# Negative-mode lipid profile of plasma from high-fat-fed rats before a meal

Rats were kept for a short period on a high-fat diet, and blood was taken by cardiac puncture before they received a single test meal. Lipids were extracted from the plasma and measured by reversed-phase liquid chromatography–mass spectrometry in negative ion mode. This mode detects free fatty acids, phospholipids, lysophospholipids, sphingomyelins and ceramides well, but not triglycerides.

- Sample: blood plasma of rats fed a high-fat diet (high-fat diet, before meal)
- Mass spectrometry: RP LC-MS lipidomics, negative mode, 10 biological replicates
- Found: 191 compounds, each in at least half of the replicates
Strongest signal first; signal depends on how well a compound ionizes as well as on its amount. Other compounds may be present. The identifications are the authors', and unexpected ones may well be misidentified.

1. FA 18:1
2. Linoleic acid
3. PC 36:4
4. PC 38:4
5. PC 34:2
6. FA 20:4
7. LPC 16:0
8. PC 36:2
9. PC 40:6
10. PC 16:0_18:2
11. LPC 18:0
12. SM 34:1;O2
13. LPC 18:2
14. LPC 20:4
15. Gamma-linolenic acid
16. PC 38:5
17. SM 22:1;O2/12:0
18. PC 34:1
19. LPC 18:1
20. ST 27:1;O;S
21. FA 20:1
22. FA 22:4
23. SM 42:2;2O
24. FA 22:6
25. FA 20:2
26. FA 18:2
27. PE 38:4
28. Cer 42:1;O2
29. PC 36:3
30. PC 18:0_18:1
31. PC 40:5
32. PC 18:2_20:4
33. SM 36:1;O2
34. LPE 18:0
35. Cer 18:1;O2/16:0
36. SM 40:1;O2
37. PC 18:2_20:3
38. SM 34:2;O2
39. PC 18:1_18:2
40. PE 36:2
41. SM 20:0;O2/21:1
42. PC 32:0
43. Cer 42:2;O2
44. SM 42:3;O2
45. PC 34:0
46. 2-OAHSA
47. PC 18:0_20:5
48. PI 18:1_18:1
49. FA 24:1
50. PE 38:6
51. PI 34:2
52. Dihomo-gamma-linolenic acid
53. PI 40:6
54. Phenylalanine
55. PC O-16:0_20:4
56. PE P-38:4 or PE O-38:5
57. LPE 16:0
58. PI 38:3
59. PC P-38:4 or PC O-38:5
60. PC 40:4
61. PC 18:0_16:0
62. SM 20:0;O2/22:3
63. PC 40:8
64. FA 26:1
65. PE 36:4
66. SM 36:2;O2
67. PI 36:4
68. Eicosapentaenoic acid
69. SM 42:0;O2
70. PI 18:0_22:5
71. PE 34:2
72. SM 38:1;O2
73. SM 40:2;O2
74. PC 30:0
75. FAHFA 18:2/18:1
76. PC P-34:0 or PC O-34:1
77. PC 38:2
78. PE P-16:0_20:4
79. PE 38:5
80. PC 35:2
81. PC 32:1
82. PE O-18:1_22:6
83. PI 36:3
84. LPC 15:0
85. PC 16:0_18:3
86. LPE 20:4
87. PE O-16:1_22:3
88. FA 16:2
89. SM 16:0;O2/22:1
90. PE O-22:6_16:1
91. PE O-38:6
92. PC 32:2
93. SM 39:2;O2
94. PC O-38:4
95. PC 36:5
96. PC 34:3
97. SM 41:2;O2
98. SM 33:1;O2
99. PC 40:7
100. SM 32:1;O2
101. PE O-40:5
102. LPC 20:3
103. FAHFA 38:4
104. PC 34:4
105. SM 39:0;O3
106. PE O-40:4
107. GlcCer 42:1;O2
108. LPE 18:2
109. PE 36:3
110. SM 40:0;O2
111. PE O-38:5
112. PE P-40:4 or PE O-40:5
113. PI 40:4
114. 15-OxoETE
115. SM 43:1;O2
116. PI 18:1_22:4
117. PC 19:0_18:2
118. SM 34:0;O2
119. SM 18:0;O2/22:0
120. Cer 34:1;O2
121. LPC 16:1
122. PC 33:1
123. Cer 18:1;O2/18:0
124. SM 16:1;O2/16:0
125. Cer 36:1;O2
126. LPC 22:5
127. GlcCer 18:1;O2/22:0
128. PE O-36:4
129. PE O-40:8
130. HexCer 14:1;O2/20:0;O
131. PI 36:1
132. SM 22:1;O2/22:1
133. SM 38:2;O2
134. FAHFA 38:6	found in 9 of 10
135. LNAPE 18:2/N-20:0
136. Cer 18:2;O2/24:0
137. PE P-18:0_18:2
138. Cer 34:0;O2
139. LPC O-16:0
140. LPE 22:6
141. LNAPE 20:4
142. Cer 42:3;O2
143. Cer 38:1;O2
144. GlcCer 41:1;O2
145. PE 40:5
146. PC P-38:5 or PC O-38:6
147. GlcCer 18:1;O2/24:1
148. LPC 20:2
149. LPC 22:4
150. Cer 40:0;O3
151. LPC O-18:1
152. PE P-36:1 or PE O-36:2
153. SM 40:3;O2
154. Cer 18:1;O2/20:0
155. PE O-36:3
156. PE O-16:1_18:1
157. LPC 19:0
158. PC 18:2_20:5
159. PE O-17:1_18:2
160. GM3 34:1;O2
161. PC P-34:1 or PC O-34:2
162. PG 36:2
163. 8,15-DiHETE
164. PC O-40:7
165. 5-HETE	found in 9 of 10
166. PE O-40:6	found in 9 of 10
167. 15-PAHSA	found in 8 of 10
168. PE 34:1
169. Cer 40:2;O2
170. PC 36:6	found in 9 of 10
171. PE 40:6	found in 7 of 10
172. SM 36:0;O2	found in 9 of 10
173. PI 34:1
174. SM 42:1;3O
175. PI 18:0_20:2	found in 7 of 10
176. PS 16:0_22:4	found in 9 of 10
177. PE O-18:1_16:0	found in 9 of 10
178. Cer 18:1;O2/22:1	found in 8 of 10
179. PC O-16:1_18:2	found in 9 of 10
180. LNAPE 18:1/N-20:0	found in 7 of 10
181. PI O-18:1_20:4	found in 8 of 10
182. PE O-16:1_18:2	found in 7 of 10
183. PC P-40:1 or PC O-40:2	found in 8 of 10
184. PE O-38:7	found in 7 of 10
185. PC O-40:5	found in 8 of 10
186. SM 34:2;O3	found in 7 of 10
187. LPC O-16:1	found in 5 of 10
188. PE O-38:3	found in 5 of 10
189. Cer 18:1;O2/24:1
190. PE-Cer 20:0;O2/22:2	found in 5 of 10
191. HexCer 18:1;O2/24:0	found in 5 of 10

Free oleic and linoleic acids head the list, followed mainly by phosphatidylcholines such as PC 36:4, PC 38:4 and PC 34:2, free arachidonic acid and lysophosphatidylcholines. Free fatty acids ionize readily in negative mode, so their high rank partly reflects how easily they are detected.